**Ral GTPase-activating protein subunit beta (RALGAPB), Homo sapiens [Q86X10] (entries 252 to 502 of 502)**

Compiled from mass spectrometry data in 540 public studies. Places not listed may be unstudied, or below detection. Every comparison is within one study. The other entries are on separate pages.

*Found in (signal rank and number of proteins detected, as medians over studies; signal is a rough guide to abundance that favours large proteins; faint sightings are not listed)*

- Huh7 cells (Homo sapiens with SARS coronavirus)  rank 3700 of 6500 (1 study)
- Flp-In T-REx 293 cells  rank 4200 of 8300 (1 study)
- OE33 cells  rank 3400 of 5500 (1 study)
- vertebra  rank 3500 of 5700 (1 study)
- A549 cells  rank 3900 of 7300 (14 studies, middle half 3300 to 4200)
- urinary bladder  rank 3100 of 4600 (1 study)
- SKM-1 cells  rank 3600 of 6000 (1 study)
- granulosa cells  rank 3300 of 5200 (2 studies, 3200 to 3500)
- HEK293 cells  rank 3900 of 7100 (25 studies, middle half 3400 to 4200)
- T-REx-293 cells  rank 3900 of 7100 (2 studies, 2900 to 4800)
- pleura  rank 3400 of 5500 (1 study)
- SK-N-BE(2) cells (Homo sapiens with Human alphaherpesvirus 3)  rank 3500 of 5600 (1 study)
- LX-2 cells  rank 4000 of 7300 (2 studies, 3300 to 4600)
- BE(2)-C cells  rank 4000 of 7400 (1 study)
- NCI-H1975 cells  rank 4200 of 7900 (1 study)
- dentate gyrus  rank 3300 of 4900 (1 study)
- endothelial colony forming cells  rank 4300 of 8300 (1 study)
- Calu-3 cells (Homo sapiens with Severe acute respiratory syndrome coronavirus 2)  rank 4000 of 7400 (3 studies, 3200 to 4400)
- THP-1 macrophages (Homo sapiens with Vaccinia virus)  rank 4000 of 7200 (1 study)
- Huh7 cells  rank 4400 of 8700 (4 studies, 3100 to 6200)
- Flp-In 293 cells  rank 4100 of 7700 (1 study)
- GAMG cells  rank 4000 of 7000 (2 studies, 3600 to 4300)
- heart left ventricle  rank 3900 of 6800 (2 studies, 3300 to 4500)
- HaCaT cells  rank 4300 of 8400 (3 studies, 4000 to 5000)
- Hep3B2.1-7 cells  rank 3800 of 6600 (1 study)
- embryoid bodies  rank 4000 of 7200 (1 study)
- skull  rank 3400 of 5100 (1 study)
- pancreatic stroma  rank 3500 of 5300 (1 study)
- A375 cells  rank 4300 of 8000 (5 studies, 4100 to 4700)
- HAP1 cells  rank 4100 of 7200 (7 studies, 2900 to 5200)
- MDA-MB-231 cells  rank 4000 of 7000 (9 studies, middle half 3200 to 4900)
- HCT116 cells  rank 4100 of 7300 (8 studies, middle half 3700 to 4500)
- DKFZ-BT66 cells  rank 3600 of 5700 (1 study)
- Ramos cells  rank 4000 of 6700 (2 studies, 3700 to 4300)
- CD4+CCR6+ T cells  rank 3400 of 5000 (1 study)
- neurons  rank 3700 of 5800 (1 study)
- LNCaP AI cells  rank 4000 of 6700 (1 study)
- SK-N-BE(2) cells  rank 4000 of 6600 (2 studies, 3400 to 4600)
- U937 cells  rank 4200 of 7300 (1 study)
- OVCAR-3 cells  rank 4600 of 8700 (2 studies, 4300 to 4800)
- SK-MEL-2 cells  rank 4400 of 8000 (1 study)
- NB4 cells  rank 3800 of 6000 (1 study)
- pericytes  rank 4000 of 6500 (1 study)
- PL-21 cells  rank 3700 of 5700 (1 study)
- double-positive cells  rank 3800 of 5800 (1 study)
- MM6 cells  rank 3800 of 5900 (1 study)
- A549 cells (Homo sapiens with Influenza B virus)  rank 3600 of 5300 (1 study)
- memory T cells  rank 3700 of 5500 (1 study)
- ML-2 cells  rank 3800 of 5800 (1 study)
- THP-1 cells  rank 3900 of 6100 (6 studies, 2500 to 4300)
- Calu-3 cells  rank 4300 of 7400 (2 studies, 4000 to 4600)
- SW1990 cells  rank 4200 of 7000 (1 study)
- jejunal enteroids  rank 4100 of 6700 (1 study)
- foreskin fibroblasts  rank 4700 of 9000 (1 study)
- RKO cells  rank 4300 of 7100 (4 studies, 3400 to 4700)
- MEL202 R625G-DEG cells  rank 4500 of 7900 (1 study)
- iPSC-derived astrocytes (Homo sapiens with JC polyomavirus)  rank 4400 of 7600 (1 study)
- microglia  rank 4300 of 7200 (1 study)
- Kasumi-1 cells  rank 3900 of 5900 (1 study)
- pericytes (Homo sapiens with Human immunodeficiency virus 1 with Severe acute respiratory syndrome coronavirus 2)  rank 4100 of 6500 (1 study)
- Caco-2 cells (Homo sapiens with Severe acute respiratory syndrome coronavirus 2)  rank 4400 of 7400 (1 study)
- DLD-1 cells  rank 4800 of 8900 (3 studies, 4000 to 5100)
- jejunal mucosa  rank 4100 of 6400 (1 study)
- Ishikawa cells  rank 4200 of 6800 (1 study)
- A2780 cells  rank 4400 of 7600 (2 studies, 4400 to 4500)
- AML cells  rank 3900 of 5700 (1 study)
- A549 cells (Homo sapiens with Human adenovirus C serotype 5)  rank 3800 of 5600 (1 study)
- THP-1 macrophages  rank 3800 of 5600 (3 studies, 2600 to 4000)
- skin tumor  rank 4100 of 6500 (1 study)
- monocyte-derived macrophages  rank 3900 of 5800 (2 studies)
- K562 cells  rank 4500 of 7700 (7 studies, 2800 to 5600)
- pericytes (Homo sapiens with Severe acute respiratory syndrome coronavirus 2)  rank 4200 of 6500 (1 study)
- bone marrow plasma cells  rank 4000 of 5900 (1 study)
- OVCAR-8 cells  rank 4200 of 6600 (1 study)
- MRC-5 cells  rank 4000 of 5900 (1 study)
- osteoblasts  rank 4400 of 7100 (1 study)
- iPSC-derived endothelial cells  rank 4300 of 6700 (1 study)
- thoracic aorta  rank 4300 of 6800 (1 study)
- UT-7 cells  rank 4000 of 5900 (1 study)
- mobilized peripheral blood CD34+ cells  rank 4800 of 8300 (1 study)
- jejunal enterocytes  rank 4100 of 6200 (1 study)
- HaCaT cells (Homo sapiens with Human alphaherpesvirus 1)  rank 4000 of 5800 (1 study)
- trophectoderm-like cells  rank 4900 of 8600 (1 study)
- leukemic stem/progenitor cells  rank 4700 of 7800 (1 study)
- EBC-1 cells  rank 4500 of 7100 (1 study)
- exocrine pancreas  rank 4400 of 6700 (1 study)
- induced hepatocytes  rank 4100 of 5900 (1 study)
- U2OS cells  rank 4800 of 8000 (4 studies, 3400 to 5800)
- SKOV3-IP1 cells  rank 4200 of 6300 (1 study)
- WM239A cells  rank 4500 of 7200 (1 study)
- giant cell tumor of bone cells  rank 4500 of 7000 (1 study)
- Mono-Mac-6 cells  rank 4100 of 6000 (1 study)
- HMC3 cells  rank 4800 of 8200 (1 study)
- liver spheroids  rank 4100 of 5900 (1 study)
- SW480 cells  rank 4800 of 7900 (5 studies, 2000 to 5600)
- 293T cells  rank 4700 of 7600 (1 study)
- osteosarcoma cells  rank 4500 of 7100 (1 study)
- HUVEC-CS cells  rank 4100 of 5900 (1 study)
- 293T cells (Homo sapiens with Severe acute respiratory syndrome coronavirus 2)  rank 4700 of 7600 (1 study)
- bone marrow mesenchymal stem cells  rank 4500 of 7100 (1 study)
- SK-MEL-147 cells  rank 4800 of 8000 (1 study)
- MV4-11 cells  rank 4700 of 7400 (3 studies, 4300 to 5100)
- cancer cell lines  rank 4700 of 7300 (1 study)
- mesenchymal stem cells  rank 4800 of 7500 (1 study)
- A431 cells  rank 4900 of 7900 (1 study)
- OECM-1 cells  rank 4500 of 6700 (1 study)
- TIG-3 cells  rank 4500 of 6700 (1 study)
- iPSC-derived midbrain progenitor cells  rank 4500 of 6700 (1 study)
- Huh7 cells (Homo sapiens with Severe acute respiratory syndrome coronavirus 2)  rank 4800 of 7600 (1 study)
- KYSE-270 cells  rank 5100 of 8300 (1 study)
- OV81.2 cells  rank 4700 of 7200 (1 study)
- HT-1080 cells  rank 5100 of 8200 (1 study)
- AsPC-1 cells  rank 4600 of 6700 (1 study)
- articular chondrocytes  rank 4800 of 7200 (1 study)
- gastric cancer cell lines  rank 4900 of 7500 (1 study)
- QBI-293 cells  rank 4800 of 7000 (1 study)
- SU.86.86 cells  rank 5100 of 7900 (1 study)
- U-87 MG cells  rank 5100 of 7900 (2 studies, 4800 to 5400)
- BLM cells  rank 5200 of 7700 (1 study)
- hESC-derived organoids  rank 5000 of 7200 (1 study)
- A-498 cells  rank 5100 of 7400 (1 study)
- LPS141 cells  rank 5400 of 8200 (1 study)
- PANC-1 cells  rank 5400 of 8200 (2 studies, 5200 to 5700)
- IMR-90 cells  rank 5200 of 7500 (1 study)

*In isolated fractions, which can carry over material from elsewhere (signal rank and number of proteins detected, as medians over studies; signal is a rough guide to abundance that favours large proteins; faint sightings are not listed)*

- RT4 cells, amyloid fraction  rank 240 of 1300 (1 study)
- cerebral cortex, microvessels  rank 1100 of 6100 (1 study)
- angular gyrus, sarkosyl-insoluble fraction  rank 1300 of 7500 (1 study)
- Jurkat cells, extracellular vesicles  rank 1000 of 3600 (1 study)
- metastatic melanoma tissue, extracellular vesicles  rank 1400 of 6000 (1 study)
- brain white matter, myelin  rank 1200 of 4600 (1 study)
- angular gyrus, Sarkosyl-soluble fraction  rank 1200 of 4000 (1 study)

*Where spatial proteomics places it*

- cytosol  NCI-H1568 cells, NCI-H2009 cells, NCI-H727 cells
- nucleus  U2OS cells, CFBE41o- cells
- cytosol, including cytoskeleton  HCC827 cells

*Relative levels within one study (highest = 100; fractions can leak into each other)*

- SK-BR-3 cells 100, LCC2 cells 90, HCC70 cells 79, HCC1569 cells 74, down to HCC1937 cells 56
- HCC1419 cells 100, T47D cells 78, MCF7 cells 61, BT-20 cells 58, down to CAL-51 cells 45
- HT-29 cells 100, induced pluripotent stem cells 79, RKO cells 44
- ME-1 cells 100, OCI-AML3 cells 51, SKM-1 cells 51, ML-2 cells 42, down to OCI-AML5 cells 8
- TALL-104 cells 100, COG-LL-402h cells 72, Kasumi-10 cells 60, CCRF-SB cells 53, down to MN-60 cells 21
- COR-L24 cells 100, TT cells 82, KYSE-270 cells 11, SU.86.86 cells 10
- stromal vascular fraction 100, white adipose tissue 62, adipocytes 46
- HEK293T cells 100, HCT116 cells 53, RPE1 cells 49, U2OS cells 47
- MCF7 cells 100, NCI-H2030 cells 94, Jurkat cells 72, NCI-H1975 cells 72, down to BLM cells 36
- HPAC cells 100, MIA PaCa-2 cells 51, SW1990 cells 40, AsPC-1 cells 30, down to PANC-1 cells 19

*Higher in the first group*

- human ASC/TERT1 adipose-derived mesenchymal stem cells carrying an empty vector; osteogenic induction for 14 days vs growth medium (day 0), mock control cells: 1.8-fold (n=3)
- 10-week cortical organoids differentiated from human induced pluripotent stem cells vs human induced pluripotent stem cells (UCLiOO017-A-1 line); cortical organoids (IDMA medium) vs undifferentiated iPSCs: 3.5-fold (n=3)
- 10-week cortical organoids differentiated from human induced pluripotent stem cells vs human induced pluripotent stem cells (UCLiOO017-A-1 line); cortical organoids (BrainPhys medium) vs undifferentiated iPSCs: 2.9-fold (n=3)
- human neural stem cells differentiated in culture for 14 days vs human neural stem cells in culture; 14 days of differentiation (PBS) vs undifferentiated: 1.6-fold (n=3)
- human neocortex-derived neuroepithelial stem cell cultures; 30 days of differentiation vs undifferentiated stem cells: 2-fold (n=3)
- human neocortex-derived neuroepithelial stem cell cultures; 60 days of differentiation vs undifferentiated stem cells: 2.3-fold (n=3)
- human neocortex-derived neuroepithelial stem cell cultures; 90 days of differentiation vs undifferentiated stem cells: 2.2-fold (n=3)
- human neocortex-derived neuroepithelial stem cell cultures; 120 days of differentiation vs undifferentiated stem cells: 2.1-fold (n=2)
- hepatic progenitor cells (day 9 of differentiation) derived from human embryonic stem cells; HNF4A DNA-binding domain deletion vs wild type, at day 9: 1.5-fold (n=4)
- immature hepatocytes (day 16 of differentiation) derived from human embryonic stem cells; HNF4A DNA-binding domain deletion vs wild type, at day 16: 2.8-fold (n=4)
- human hiPSC-derived Ngn2-induced neurons vs human hiPSCs; Ngn2-induced neurons (18 days) vs hiPSCs: 4.2-fold (n=2)
- H9 human embryonic stem cells differentiating into induced neurons by NGN2 induction; day 2 vs day 0 of neuronal differentiation: 1.5-fold (n=2)
- H9 human embryonic stem cells differentiating into induced neurons by NGN2 induction; day 4 vs day 0 of neuronal differentiation: 1.9-fold (n=2)
- H9 human embryonic stem cells differentiating into induced neurons by NGN2 induction; day 6 vs day 0 of neuronal differentiation: 2.2-fold (n=2)
- H9 human embryonic stem cells differentiating into induced neurons by NGN2 induction; day 8 vs day 0 of neuronal differentiation: 1.4-fold (n=2); this study has 2 more such comparisons
- human iPSC-derived NGN2-induced glial-free excitatory neurons (igNeurons) differentiated from iPSCs; 9 days of differentiation vs undifferentiated iPSCs: 2.4-fold (n=3)
- human iPSC-derived NGN2-induced glial-free excitatory neurons (igNeurons) differentiated from iPSCs; day 40 neurons vs undifferentiated iPSCs: 2.6-fold (n=3)
- human iPSC-derived cells carrying doxycycline-inducible NGN2, cultured feeder-free; day 7 of neuronal induction vs undifferentiated iPSCs: 2.3-fold (n=3)
- human iPSC-derived cells carrying doxycycline-inducible NGN2, cultured feeder-free; day 14 of neuronal induction vs undifferentiated iPSCs: 2.4-fold (n=3)
- human induced pluripotent stem cells 201B7 vs human dermal fibroblasts HDF1388 in culture; iPSC 201B7 vs parental dermal fibroblasts: 1.9-fold (n=3)
- human KOLF2.1J iPSCs differentiated into neurons in culture; day 10 of neuronal differentiation vs undifferentiated iPSCs: 2.2-fold (n=5)
- human KOLF2.1J iPSCs differentiated into neurons in culture; day 14 of neuronal differentiation vs undifferentiated iPSCs: 2.8-fold (n=5)
- human KOLF2.1J iPSCs differentiated into neurons in culture; day 21 of neuronal differentiation vs undifferentiated iPSCs: 3.1-fold (n=5)
- human KOLF2.1J iPSCs differentiated into neurons in culture; day 28 of neuronal differentiation vs undifferentiated iPSCs: 2.1-fold (n=5)
- human NGN3-inducible iPSC-derived neurons (NGN3m line) differentiated in culture; day 5 vs day 0 of doxycycline-induced NGN3 differentiation: 1.9-fold (n=3)
- immortalized human KM155C25 skeletal muscle satellite cells; differentiation day 4 (96 h) vs proliferating myoblasts (day -1): 1.3-fold (n=3)
- liver tissue from patients with hepatocellular carcinoma; hepatocellular carcinoma tumor vs adjacent non-tumor tissue: 2.4-fold (n=124)
- human LUHMES cells differentiated towards neurons in culture; day 15 of differentiation vs day 0, wild type: 3.1-fold (n=3)
- human ReNcell neural stem cells differentiated into neurons; day 8 vs day 0 of neuronal induction, 2D culture: 2.2-fold (n=2)
- human ReNcell neural stem cells differentiated into neurons; day 18 vs day 0 of neuronal induction, 2D culture: 2-fold (n=2)
- human ReNcell neural stem cells differentiated into neurons; day 8 vs day 0 of neuronal induction, 3D culture: 1.7-fold (n=2)
- human ReNcell neural stem cells differentiated into neurons; day 18 vs day 0 of neuronal induction, 3D culture: 2-fold (n=2)
- human SH-SY5Y neuroblastoma cells; differentiated vs undifferentiated, wild type: 1.5-fold (n=3)
- human SH-SY5Y neuroblastoma cells; retinoic acid then retinoic acid plus TPA in 10% FBS for 6 days vs undifferentiated: 2.5-fold (n=3)
- human SH-SY5Y neuroblastoma cells; retinoic acid in 3% FBS for 6 days vs undifferentiated: 2.2-fold (n=3)
- human SH-SY5Y neuroblastoma cells; retinoic acid then retinoic acid plus TPA in 3% FBS for 6 days vs undifferentiated: 2.1-fold (n=3)
- human naive pluripotent stem cells differentiated in 2D culture toward trophectoderm; 2% DMSO vs N2B27 medium without DMSO: 1.7-fold
- human WI-38 fibroblast cells; aging vs control: 1.4-fold

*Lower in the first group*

- human 22Rv1 prostate cancer cells; long-term zinc treatment vs untreated: 2-fold (n=3)
- human A375 melanoma cells; CR-1-31-B (10 nM, 36 h) vs DMSO: 2.2-fold (n=4)
- primary B cells isolated from human peripheral blood and cultured; EBV infection (4 days) vs uninfected: 1.4-fold (n=3)
- chromatin fraction of human BLaER1 cells; 24 h after induction vs uninduced, both DMSO vehicle: quantified only in 0 h DMSO (n=3)
- brain tissue from human donors; c9+FTLD-TDP vs healthy control: 1.9-fold (n=10)
- primary chronic lymphocytic leukemia B cells from peripheral blood of patients, cultured ex vivo; 96 h after BCR stimulation vs before stimulation: 2.9-fold (n=6)
- human HCT-116 colon cancer cells; CB039 (24 h) vs DMSO: 1.8-fold (n=4)
- human HCT116 cells; indisulam (24 h) vs DMSO: 2.4-fold (n=6)
- human HEK293T cells; MARCHF6 knockout vs non-targeting control: 1.5-fold (n=3)
- human HMC3 microglial cells; narciclasine (24 h) vs DMSO: 2.4-fold (n=3)
- human Ff-I01 iPSCs differentiated into hepatocyte-like cells in 2D culture; day 7 of differentiation vs day 0 iPSCs: 1.3-fold (n=3)
- in vitro differentiated human SGBS adipocytes; 10 µM TBBPA vs DMSO (8 days): 1.5-fold (n=4)
- human SUM159 breast cancer cells; MZ1-resistant vs parental: 2.2-fold (n=4)
- chromatin fraction of human U2OS cells; H2O2 (60 min) vs untreated: 1.9-fold (n=4)

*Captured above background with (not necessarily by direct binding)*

- streptavidin pull-downs from human 16HBE bronchial epithelial cells; CAR-BirA BioID vs control construct: 220-fold (n=4)
- RIME pull-downs from human 42D enzalutamide-resistant prostate cancer cells; ARNTL pull-down vs IgG, enzalutamide-resistant 42D cells: 26-fold (n=4)
- streptavidin pull-downs from human cells expressing miniTurbo-OPTN-GFP; biotin labeling vs no biotin, both after bafilomycin A1 pretreatment: 7.8-fold (n=4)
- streptavidin pull-downs of biotinylated proteins from human T-REx Flp-In HEK293 cells expressing Flag-miniTurbo; miniTurbo-NEDD4-1 proximity labeling vs miniTurbo alone: 3-fold (n=2)
- anti-Strep pull-downs from human HEK293 Flp-In T-REx cells inducibly expressing SH-tagged bait; SH-SZT2 pull-down (starved) vs SH-GFP pull-down: 6.6-fold (n=6)
- streptavidin pull-downs of biotinylated proteins from human HEK293 Flp-In T-REx cells expressing FLAG-TurboID constructs; RNPS1 RRM-TurboID vs NLS-TurboID control: quantified only in RNPS1 RRM (n=4)
- streptavidin pull-downs from human HEK293T cells; miniTurbo-CSNK1G1 (30 min biotin) vs miniTurbo-V5 alone (60 min biotin): 13-fold (n=3)
- streptavidin-bead pull-downs from human HEK293T cell lysate; nucleosome pull-down vs empty beads: quantified only in nucleosome (n=3)
- RNA-binding protein pull-downs from human Jurkat T cells co-incubated with EVs from RBE cells; EV RNA-tagged pull-down vs control, 3 h co-incubation: quantified only in EV RNA 3 h (n=3)
- streptavidin pull-downs of biotinylated proteins from human Jurkat T cells; Kv1.3-TurboID fusion pull-down vs non-TurboID control pull-down: quantified only in Kv1.3-TurboID (n=3)
- RIME pull-downs from human LNCaP prostate cancer cells; ARNTL pull-down vs IgG, cells in FBS: 49-fold (n=4)
- streptavidin pull-downs of biotinylated proteins from human MRC-5/hTERT lung fibroblasts expressing TurboID fusions; IFNAR1-TurboID vs Lyn11-GFP-TurboID, no IFN-α2: 4.5-fold (n=2)
- streptavidin pull-downs of biotinylated proteins from human MRC-5/hTERT lung fibroblasts expressing TurboID fusions; IFNAR1-TurboID vs Lyn11-GFP-TurboID, both with IFN-α2 for 20 min: 8.5-fold (n=3)
- streptavidin pull-downs of biotinylated proteins from human MRC-5/hTERT lung fibroblasts expressing TurboID fusions; IFNAR1-TurboID vs Lyn11-GFP-TurboID, both with IFN-α2 for 60 min: 23-fold (n=3)
- anti-BCOR and control IgG immunoprecipitates from low-passage human retinoblastoma cell lines; BCOR pull-down vs IgG control: quantified only in BCOR pulldown (n=3)
- streptavidin pull-downs of biotinylated proteins from human U87-MG cells expressing doxycycline-induced MX2 constructs with TurboID; MX2-TurboID fusion vs TurboID released from MX2 (T2A control), no interferon: 4.7-fold (n=4)
- streptavidin pull-downs of biotinylated proteins from human U87-MG cells expressing doxycycline-induced MX2 constructs with TurboID; MX2-TurboID fusion vs TurboID released from MX2 (T2A control), both infected with HSV-1: 3.9-fold (n=4)

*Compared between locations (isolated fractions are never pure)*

- Homo sapiens; primary adipocytes vs stromal vascular fraction: 2.2-fold lower (n=7)
- washed milk fat globules from human breast milk; milk fat globule membrane fraction vs intact milk fat globules: 5.2-fold higher (n=12)
- Homo sapiens CD4+ T cells; nucleus vs cytosol, resting cells: 2.2-fold lower (n=3)
- Homo sapiens CD4+ T cells; membrane/organelle fraction vs cytosol, resting cells: 2.2-fold lower (n=3)
- Homo sapiens; foreskin fibroblasts vs H9 embryonic stem cells: 1.4-fold lower (n=3)
- Homo sapiens; HepG2 cells vs PH5CH hepatocytes: 2.7-fold higher (n=3)
- human neural stem cells; nucleus vs whole cell input: 1.7-fold lower (n=4)
- human neural stem cells; nucleus vs cytosol: 1.7-fold lower (n=4)
- Homo sapiens; PC3 vs 22RV1 cells, both vehicle controls in full medium: 2.8-fold lower (n=2)
- Homo sapiens; RKO cells vs iPSCs: 1.7-fold lower (n=3)
- Homo sapiens; whole adipose tissue vs stromal vascular fraction: 1.5-fold lower (n=7)

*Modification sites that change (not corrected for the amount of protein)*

- S1300 phosphorylation (Q86X10): human BT-474 cells; 10% serum (10 min) vs untreated: 9.4-fold lower (n=4)
- S359 phosphorylation (Q86X10): differentiated human SGBS adipocytes at day 12; 2 µM rosiglitazone vs solvent control: 1.5-fold higher (n=4)
- S359 phosphorylation (Q86X10): differentiated human SGBS adipocytes at day 12 vs human SGBS preadipocytes; differentiated adipocytes (solvent) vs preadipocytes: 3.8-fold higher (n=4)
- S359 phosphorylation (Q86X10): human pluripotent stem cells differentiating into cerebral organoids; 8 days vs 0 min of differentiation: 1.7-fold higher (n=4)
- S359 phosphorylation (Q86X10): orthotopic xenograft tumours of human HPAF-II pancreatic cancer cells in NSG mice; ETC-159 (56 h) vs vehicle: 2-fold higher (n=5)
- S369 phosphorylation (Q86X10): human ML-1 cells; 10% serum (10 min) vs untreated: 4.2-fold higher (n=4)
- S414 phosphorylation (Q86X10): human BT-474 cells; 10% serum (10 min) vs untreated: 28-fold lower (n=4)
- S479 phosphorylation (Q86X10): human RPE1 epithelial cells; DYRK1B-SFB overexpression (doxycycline, 36 h) vs DYRK1B control line: 1.5-fold higher (n=2)
- S720 phosphorylation (Q86X10): human HaCaT cells; 10% serum (10 min) vs untreated: 1.5-fold higher (n=4)
- S720 phosphorylation (Q86X10): differentiated human SGBS adipocytes at day 12; 2 µM rosiglitazone vs solvent control: 1.6-fold higher (n=4)
- S729 phosphorylation (Q86X10): orthotopic xenograft tumours of human HPAF-II pancreatic cancer cells in NSG mice; ETC-159 (56 h) vs vehicle: 2.6-fold higher (n=5)
- T363 phosphorylation (Q86X10): human SW837 colorectal cancer cells; MRTX1257 (72 h) vs DMSO: 1.4-fold higher (n=4)
- T379 phosphorylation (Q86X10): human cardiac myocytes (HCM) in culture; 10% serum (10 min) vs untreated: 2.5-fold lower (n=4)
- T379 phosphorylation (Q86X10): human HaCaT cells; 10% serum (10 min) vs untreated: 4-fold lower (n=4)
- T379 phosphorylation (Q86X10): human hepatocellular carcinoma cells, phosphopeptide-enriched; glucagon vs vehicle: 1.9-fold lower (n=4)
- T379 phosphorylation (Q86X10): human ML-1 cells; 10% serum (10 min) vs untreated: 1.7-fold lower (n=4)
- T379 phosphorylation (Q86X10): human skin-derived mast cells cultured from skin; SCF (8 min) vs untreated: 2.7-fold lower (n=3)
- T379 phosphorylation (Q86X10): human skin-derived mast cells cultured from skin; SCF (30 min) vs untreated: 3.3-fold lower (n=3)
- T379 phosphorylation (Q86X10): human skin-derived mast cells cultured from foreskin tissue; SCF (8 min) vs untreated: 2.7-fold lower (n=3)
- T379 phosphorylation (Q86X10): human skin-derived mast cells cultured from foreskin tissue; SCF (30 min) vs untreated: 3.3-fold lower (n=3)
- T734 phosphorylation (Q86X10): human BL-2 Burkitt lymphoma cells; 30 min anti-IgM stimulation vs unstimulated, both with DMSO solvent: 1.5-fold higher (n=2)
- T734 phosphorylation (Q86X10): human cardiac myocytes (HCM) in culture; 10% serum (10 min) vs untreated: 2.3-fold higher (n=4)
- T734 phosphorylation (Q86X10): human HaCaT cells; 10% serum (10 min) vs untreated: 23-fold higher (n=4)
- T734 phosphorylation (Q86X10): human HCT116 cells; Salmonella infection (30 min) vs uninfected: 1.8-fold higher (n=3)
- T734 phosphorylation (Q86X10): human MIA PaCa-2 pancreatic cancer cells; MRTX1257 (24 h) vs DMSO: 1.4-fold higher (n=4)
- T734 phosphorylation (Q86X10): human ML-1 cells; 10% serum (10 min) vs untreated: 1.6-fold higher (n=4)
- T734 phosphorylation (Q86X10): human pancreatic islets from an organ donor; GLP-1 (100 nM) vs buffer with 10 mM glucose: 1.8-fold lower (n=4)